## Polar metabolites in proliferating human skin fibroblasts from patients with mitochondrial disease (HILIC, positive ion mode)

Fibroblasts grown from patients with various mitochondrial diseases were kept in standard serum-containing medium, where they proliferate. They served as disease controls in a study of succinyl-CoA ligase (SUCLA2) deficiency, a defect in the TCA cycle step that converts succinyl-CoA to succinate. Small polar metabolites were extracted with cold aqueous methanol and measured by hydrophilic-interaction LC-MS in positive ion mode.

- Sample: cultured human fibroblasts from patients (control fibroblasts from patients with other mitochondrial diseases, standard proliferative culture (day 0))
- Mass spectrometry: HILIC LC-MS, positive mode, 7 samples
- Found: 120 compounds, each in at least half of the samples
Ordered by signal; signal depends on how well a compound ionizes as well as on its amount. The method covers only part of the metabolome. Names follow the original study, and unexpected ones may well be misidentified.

1. Phenylalanine
2. 1-Methylnicotinamide
3. Choline
4. Phosphocholine
5. Pyridoxine or Norepinephrine
6. Histidine
7. Creatine
8. Betaine
9. Tyrosine
10. Creatinine
11. Glutamine
12. Nicotinamide
13. 3-Ureidoisobutyric acid or Glycylsarcosine
14. N-Acetyl-3-aminopropanal or Proline
15. Methionine
16. Threonine
17. Glycerophosphocholine
18. NAD+
19. Alanine
20. Carnitine
21. Glutarylcarnitine
22. Serine
23. Indole-3-acetic acid or 5-Hydroxyindoleacetaldehyde
24. CAR 2:0
25. N-Acetylneuraminic acid
26. Succinylcarnitine
27. CAR 3:0
28. N6,N6,N6-Trimethyllysine
29. Glutathione disulfide
30. Acetylcholine or gamma-Butyrobetaine
31. S-Adenosylmethionine
32. CAR 4:0
33. Urocanic acid
34. Dihydrothymine
35. Phosphodimethylethanolamine
36. Glutathione
37. Glycine
38. Cytosine
39. Riboflavin
40. N2-Acetylornithine
41. Sarcosine
42. 5'-Methylthioadenosine
43. Citrulline
44. Methylimidazoleacetic acid
45. Phenylacetaldehyde
46. 5-Guanidino-2-oxopentanoic acid
47. Anthranilic acid
48. S-Adenosylhomocysteine
49. Ornithine
50. Adrenaline or Normetanephrine
51. Folic acid
52. Kynurenine
53. Ureidopropionic acid or Glycylglycine
54. Asparagine
55. N-Methylethanolamine phosphate
56. Trimethylamine N-oxide
57. Dimethylglycine
58. Adenine
59. Methionine sulfoxide
60. Alanylleucine
61. CMP-N-acetylneuraminic acid
62. Glycylproline or Prolylglycine
63. CAR 4:0;OH
64. Mevalonic acid
65. Thymine or Imidazoleacetic acid
66. Methyl indole-3-acetate
67. Pyridoxal
68. 5-Hydroxyindoleacetic acid
69. 3-Hydroxy-N6,N6,N6-trimethyllysine
70. Dopaminochrome
71. N-Acetylmethionine
72. Sphingosine or 3-Dehydrosphinganine
73. Xanthosine
74. Glycylleucine
75. Adenosine
76. D-Alanyl-D-alanine
77. 3-Hydroxyisovalerylcarnitine
78. 2'-Deoxycytidine
79. Salsolinol or N,N-Dimethyldopaminequinone
80. Thiamine
81. CAR 16:1;OH
82. Biotin
83. CAR 18:1
84. CAR 5:1
85. Cysteine
86. Guanine
87. Histamine
88. CAR 14:1
89. CAR 18:0
90. 2-Keto-4-methylthiobutyric acid
91. CAR 14:0
92. CDP-choline
93. 13'-Carboxy-gamma-tocopherol
94. Homocysteine
95. Phenethylamine
96. CAR 16:1
97. 5-Methoxytryptophol
98. CDP-ethanolamine
99. NADP+
100. CAR 16:0
101. CAR 8:0
102. Cysteinylglycine
103. N-Glycolylneuraminic acid
104. 12-HHT
105. 4-Imidazolone-5-propanoic acid
106. CAR 15:0
107. beta-Carboline
108. CAR 17:0
109. CAR 12:0
110. CAR 10:0
111. CAR 18:2
112. CMP-N-trimethyl-2-aminoethylphosphonate
113. 5-S-Glutathionyl-dopamine
114. FAD
115. Man-beta1-4-GlcNAc
116. 5-Aminoimidazole ribotide
117. 4-Trimethylammoniobutanal
118. CAR 10:1
119. CAR 18:3
120. CAR 8:1

Phenylalanine, 1-methylnicotinamide, choline and phosphocholine lead the list. 1-Methylnicotinamide is made by nicotinamide N-methyltransferase, an enzyme that is highly expressed in fibroblasts. Peak areas depend on how well each compound ionises, so ranks between different compounds are only approximate.